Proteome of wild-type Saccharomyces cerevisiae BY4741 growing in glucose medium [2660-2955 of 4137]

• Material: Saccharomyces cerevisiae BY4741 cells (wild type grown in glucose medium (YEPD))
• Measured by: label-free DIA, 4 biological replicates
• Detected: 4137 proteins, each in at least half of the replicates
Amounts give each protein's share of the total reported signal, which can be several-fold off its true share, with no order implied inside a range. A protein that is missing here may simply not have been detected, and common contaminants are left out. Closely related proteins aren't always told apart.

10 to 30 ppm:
Gene name	Protein
AFG3	Mitochondrial inner membrane m-AAA protease component YTA10
ALK1	Serine/threonine-protein kinase Haspin homolog ALK1
ATO3	Ammonia transport outward protein 3
BER1	SRR1-like protein BER1
BRF1	Transcription factor IIIB 70 kDa subunit
CIT2	Citrate synthase, peroxisomal
COG6	Conserved oligomeric Golgi complex subunit 6
CTT1	Catalase T
CWC24	Pre-mRNA-splicing factor CWC24
DPB2	DNA polymerase epsilon subunit B
DUR1,2	Urea amidolyase
ECM25	Protein ECM25
FLC2	Flavin carrier protein 2
GDH3	NADP-specific glutamate dehydrogenase 2
HPA3	D-amino-acid N-acetyltransferase HPA3
HSH49	Protein HSH49
JNM1	Nuclear migration protein JNM1
LDO16	Lipid droplet organization protein LDO16
MAK3	N-alpha-acetyltransferase 30
MCM21	Inner kinetochore subunit MCM21
MDV1	Mitochondrial division protein 1
MED2	Mediator of RNA polymerase II transcription subunit 2
MGS1	DNA-dependent ATPase MGS1
MKK2	MAP kinase kinase MKK2/SSP33
MMM1	Maintenance of mitochondrial morphology protein 1
NAR1	Cytosolic Fe-S cluster assembly factor NAR1
NOC4	Nucleolar complex protein 4
NPR1	Nitrogen permease reactivator protein
NTC20	Pre-mRNA-splicing factor NTC20
OKP1	Inner kinetochore subunit OKP1
ORC1	Origin recognition complex subunit 1
ORM1	Protein ORM1
PIK1	Phosphatidylinositol 4-kinase PIK1
PRP28	Pre-mRNA-splicing ATP-dependent RNA helicase PRP28
PTC4	Protein phosphatase 2C homolog 4
PUF4	Pumilio homology domain family member 4
RGD2	Rho-GTPase-activating protein RGD2
RME1	Zinc finger protein RME1
RUP1	UBA domain-containing protein RUP1
SFP1	Transcription factor SFP1
SMF3	Iron transporter SMF3
TFB3	RNA polymerase II transcription factor B subunit 3
TSR3	18S rRNA aminocarboxypropyltransferase
TUB4	Tubulin gamma chain
UBC8	Ubiquitin-conjugating enzyme E2-24 kDa
USE1	Protein transport protein USE1
VFA1	VPS4-associated protein 1
YAK1	Dual specificity protein kinase YAK1
YCR043C	Uncharacterized protein YCR043C
YGL108C	Uncharacterized protein YGL108C
YME2	Mitochondrial escape protein 2
YNL040W	Putative alanyl-tRNA editing protein alaX

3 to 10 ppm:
Gene name	Protein name
AAT1	Aspartate aminotransferase, mitochondrial
ACK1	Activator of C kinase protein 1
ADA2	SAGA complex subunit ADA2
ADR1	Regulatory protein ADR1
AFG1	Protein AFG1
AGE1	ADP-ribosylation factor GTPase-activating protein effector protein 1
AIF1	Apoptosis-inducing factor 1
AIM34	Altered inheritance of mitochondria protein 34, mitochondrial
ALG11	GDP-Man:Man(3)GlcNAc(2)-PP-Dol alpha-1,2-mannosyltransferase
ALG5	Dolichyl-phosphate beta-glucosyltransferase
ALG6	Dolichyl pyrophosphate Man9GlcNAc2 alpha-1,3-glucosyltransferase
ALY2	Arrestin-related trafficking adapter 3
ANR2	Uncharacterized protein ANR2
APL3	AP-2 complex subunit alpha
ARE1	Sterol O-acyltransferase 1
ARO10	Transaminated amino acid decarboxylase
ARP7	Actin-related protein 7
ASG1	Activator of stress genes 1
ASK10	Activator of SKN7 protein 10
ATG1	Serine/threonine-protein kinase ATG1
ATG19	Autophagy-related protein 19
ATG20	Autophagy-related protein 20
ATG8	Autophagy-related protein 8
ATP10	Mitochondrial ATPase complex subunit ATP10
AXL2	Axial budding pattern protein 2
AZF1	Transcription factor AZF1
BCH2	Protein BCH2
BEM3	GTPase-activating protein BEM3
BET4	Geranylgeranyl transferase type-2 subunit alpha
BPT1	Bile pigment transporter 1
BRN1	Condensin complex subunit 2
BUD7	Bud site selection protein 7
BUL1	Ubiquitin ligase-binding protein BUL1
CAC2	Chromatin assembly factor 1 subunit B
CAT5	5-demethoxyubiquinone hydroxylase, mitochondrial
CCL1	Cyclin CCL1
CDC16	Anaphase-promoting complex subunit CDC16
CDC24	Cell division control protein 24
CEF1	Pre-mRNA-splicing factor CEF1
CGR1	rRNA-processing protein CGR1
CHO1	CDP-diacylglycerol--serine O-phosphatidyltransferase
CKI1	Choline kinase
CLA4	Serine/threonine-protein kinase CLA4
CNE1	Calnexin homolog
COG2	Conserved oligomeric Golgi complex subunit 2
COG3	Conserved oligomeric Golgi complex subunit 3
COQ2	4-hydroxybenzoate polyprenyltransferase, mitochondrial
COQ4	Ubiquinone biosynthesis protein COQ4, mitochondrial
COQ6	Ubiquinone biosynthesis monooxygenase COQ6, mitochondrial
COX15	Heme A synthase COX15
COX26	Cytochrome c oxidase subunit 26, mitochondrial
CPD1	2',3'-cyclic-nucleotide 3'-phosphodiesterase
CSC1	Calcium permeable stress-gated cation channel 1
CSM1	Monopolin complex subunit CSM1
CSN9	COP9 signalosome complex subunit 9
CTP1	Tricarboxylate transport protein
CWC27	Peptidyl-prolyl isomerase CWC27
DBP7	ATP-dependent RNA helicase DBP7
DIP2	U3 small nucleolar RNA-associated protein 12
DSS4	Protein DSS4
DUG2	Probable di- and tripeptidase DUG2
ECM2	Pre-mRNA-splicing factor SLT11
ECM21	Protein ECM21
ECM32	Putative ATP-dependent RNA helicase ECM32
ECT1	Ethanolamine-phosphate cytidylyltransferase
ELC1	Elongin-C
EMC4	ER membrane protein complex subunit 4
EMI1	Early meiotic induction protein 1
ENB1	Siderophore iron transporter ENB1
ERV41	ER-derived vesicles protein ERV41
FAF1	Protein FAF1
FAL1	ATP-dependent RNA helicase FAL1
FAR3	Factor arrest protein 3
FBP26	Fructose-2,6-bisphosphatase
FET4	Low-affinity Fe(2+) transport protein
FKH2	Fork head protein homolog 2
FMN1	Riboflavin kinase
FUI1	Uridine permease
GDE1	Glycerophosphocholine phosphodiesterase GDE1
GEA2	ARF guanine-nucleotide exchange factor 2
GID8	GID complex subunit 8
GPM2	Phosphoglycerate mutase 2
GPT2	Glycerol-3-phosphate O-acyltransferase 2
GUT2	Glycerol-3-phosphate dehydrogenase, mitochondrial
GYP1	GTPase-activating protein GYP1
HAP1	Heme-responsive zinc finger transcription factor HAP1
HAP2	Transcriptional activator HAP2
HEH2	Inner nuclear membrane protein HEH2
HIP1	Histidine permease
HLR1	Protein HLR1
HOS2	Probable histone deacetylase HOS2
HOT1	High-osmolarity-induced transcription protein 1
HSH155	U2 snRNP component HSH155
HST2	NAD-dependent protein deacetylase HST2
HST3	NAD-dependent histone deacetylase HST3
IFH1	Protein IFH1
IML2	Inclusion body clearance protein IML2
IMO32	Probable alcohol acetyltransferase
INN1	Ingression protein 1
INO2	Protein INO2
KIN28	Serine/threonine-protein kinase KIN28
KSS1	Mitogen-activated protein kinase KSS1
LCD1	DNA damage checkpoint protein LCD1
LOT6	NAD(P)H-dependent FMN reductase LOT6
LRG1	Rho-GTPase-activating protein LRG1
LTO1	Protein LTO1
MAD2	Mitotic spindle checkpoint component MAD2
MAG2	E3 ubiquitin-protein ligase MAG2
MDR1	GTPase-activating protein GYP2
MED7	Mediator of RNA polymerase II transcription subunit 7
MFB1	Mitochondrial F-box protein MFB1
MHF1	Inner kinetochore subunit MHF1
MMS21	E3 SUMO-protein ligase MMS21
MNN10	Probable alpha-1,6-mannosyltransferase MNN10
MOT3	Transcriptional activator/repressor MOT3
MPP6	M-phase phosphoprotein 6 homolog
MRC1	Mediator of replication checkpoint protein 1
MRP10	Small ribosomal subunit protein mS37
MRPL31	Large ribosomal subunit protein mL60
MRPL35	Large ribosomal subunit protein mL38
MSA1	G1-specific transcription factors activator MSA1
MSL5	Branchpoint-bridging protein
MSN4	Zinc finger protein MSN4
MUD2	Splicing factor MUD2
MVB12	Multivesicular body sorting factor 12
NMD4	Nonsense-mediated decay protein 4
NRK1	Nicotinamide riboside kinase
NUP42	Nucleoporin NUP42
NUP85	Nucleoporin NUP85
ORC4	Origin recognition complex subunit 4
ORC6	Origin recognition complex subunit 6
OST5	Dolichyl-diphosphooligosaccharide--protein glycosyltransferase subunit OST5
PAH1	Phosphatidic acid phosphohydrolase 1
PAM18	Mitochondrial import inner membrane translocase subunit TIM14
PAP2	Poly(A) RNA polymerase protein 2
PBN1	Protein PBN1
PCL6	PHO85 cyclin-6
PEP12	Syntaxin PEP12
PEX11	Peroxisomal membrane protein PMP27
PFF1	Vacuolar membrane protease
PHO90	Low-affinity phosphate transporter PHO90
PKH1	Serine/threonine-protein kinase PKH1
PNG1	Peptide-N(4)-(N-acetyl-beta-glucosaminyl)asparagine amidase
POP1	Ribonucleases P/MRP protein subunit POP1
PPM1	Leucine carboxyl methyltransferase 1
PRC1	Carboxypeptidase Y
PRP18	Pre-mRNA-splicing factor 18
PRP31	Pre-mRNA-processing factor 31
PRP4	U4/U6 small nuclear ribonucleoprotein PRP4
PRP45	Pre-mRNA-processing protein 45
PSK1	Serine/threonine-protein kinase PSK1
PSY2	Serine/threonine-protein phosphatase 4 regulatory subunit 3
PTP1	Tyrosine-protein phosphatase 1
PUF2	mRNA-binding protein PUF2
PXP2	Peroxisomal protein 2
PYK2	Pyruvate kinase 2
QDR2	Quinidine resistance protein 2
RAF1	Trans-acting factor D
RAM2	Protein farnesyltransferase/geranylgeranyltransferase type-1 subunit alpha
RBS1	RNA-binding suppressor of PAS kinase protein 1
RCM1	25S rRNA (cytosine(2278)-C(5))-methyltransferase
RCR2	Protein RCR2
RGA1	Rho-type GTPase-activating protein 1
RIM2	Mitochondrial pyrimidine nucleotide transporter RIM2
RKR1	E3 ubiquitin-protein ligase listerin
RML2	Large ribosomal subunit protein uL2m
RTC4	Restriction of telomere capping protein 4
RTR1	RNA polymerase II subunit B1 CTD phosphatase RTR1
RTS2	Zinc finger protein RTS2
SAM35	Sorting assembly machinery 35 kDa subunit
SEC10	Exocyst complex component SEC10
SFH1	Chromatin structure-remodeling complex subunit SFH1
SHQ1	Protein SHQ1
SLM4	Protein SLM4
SLS1	Sigma-like sequence protein 1, mitochondrial
SNF5	SWI/SNF chromatin-remodeling complex subunit SNF5
SNT1	Probable DNA-binding protein SNT1
SNU114	Pre-mRNA-splicing factor SNU114
SOL1	6-phosphogluconolactonase-like protein 1
SPB4	ATP-dependent rRNA helicase SPB4
SPC29	Spindle pole component 29
SPP381	Pre-mRNA-splicing factor SPP381
SPP382	Pre-mRNA-splicing factor SPP382
SPS19	Peroxisomal 2,4-dienoyl-CoA reductase SPS19 [(3E)-enoyl-CoA-producing]
SRC1	Inner nuclear membrane protein SRC1
SUV3	ATP-dependent RNA helicase SUV3, mitochondrial
SWP82	SWI/SNF global transcription activator complex subunit SWP82
SWS2	Small ribosomal subunit protein uS13m
SYF2	Pre-mRNA-splicing factor SYF2
SYN8	Syntaxin-8
TAH11	Cell division cycle protein CDT1
TAO3	Cell morphogenesis protein PAG1
TAZ1	Tafazzin
TDA11	Topoisomerase I damage affected protein 11
TDA2	Topoisomerase I damage affected protein 2
TFC4	Transcription factor tau 131 kDa subunit
TIM21	Mitochondrial import inner membrane translocase subunit TIM21
TLG2	t-SNARE affecting a late Golgi compartment protein 2
TMC1	AN1-type zinc finger protein TMC1
TMT1	Trans-aconitate 3-methyltransferase
TOS7	Uncharacterized membrane protein TOS7
TRL1	tRNA ligase
TRR2	Thioredoxin reductase 2, mitochondrial
TSR2	Pre-rRNA-processing protein TSR2
TY1B-JR2/TY1B-MR1/TY1B-NL1	Transposon Ty1-JR2 Gag-Pol polyprotein
TY1B-MR1/TY1B-NL1	Transposon Ty1-MR1 Gag-Pol polyprotein
UBC12	NEDD8-conjugating enzyme UBC12
UBC6	Ubiquitin-conjugating enzyme E2 6
UBP13	Ubiquitin carboxyl-terminal hydrolase 13
UBP2	Ubiquitin carboxyl-terminal hydrolase 2
UGA2	Succinate-semialdehyde dehydrogenase [NADP(+)]
ULP1	Ubiquitin-like-specific protease 1
UME6	Transcriptional regulatory protein UME6
UPF3	Nonsense-mediated mRNA decay protein 3
VAM3	Syntaxin VAM3
VAR1	Small ribosomal subunit protein uS3m
VID30	GID complex subunit 1
VTH1/VTH2	VPS10 homolog 1
WTM2	Transcriptional modulator WTM2
YBR062C	Uncharacterized RING finger protein YBR062C
YBR071W	Uncharacterized protein YBR071W
YBR242W	5'-deoxynucleotidase YBR242W
YBR287W	Uncharacterized transporter YBR287W
YCK3	Casein kinase I homolog 3
YDR239C	Uncharacterized protein YDR239C
YDR381C-A	Uncharacterized mitochondrial outer membrane protein YDR381C-A
YEL043W	Uncharacterized protein YEL043W
YFH7	ATP-dependent kinase YFH7
YGL185C	Putative 2-hydroxyacid dehydrogenase YGL185C
YIM1	Protein YIM1
YJL049W	Uncharacterized protein YJL049W
YKL023C-A	Uncharacterized protein YKL023C-A
YKL023W	Uncharacterized protein YKL023W
YML082W	Putative cystathionine gamma-synthase YML082W
YMR196W	Uncharacterized protein YMR196W
YNR040W	Uncharacterized protein YNR040W
YOS9	Protein OS-9 homolog
YPK2	Serine/threonine-protein kinase YPK2/YKR2
YPL191C	Ubiquitin carboxyl-terminal hydrolase MIY1
YPR098C	Uncharacterized mitochondrial outer membrane protein YPR098C
YPS1	Aspartic proteinase 3
YUH1	Ubiquitin carboxyl-terminal hydrolase YUH1
ZDS1	Protein ZDS1
ZDS2	Protein ZDS2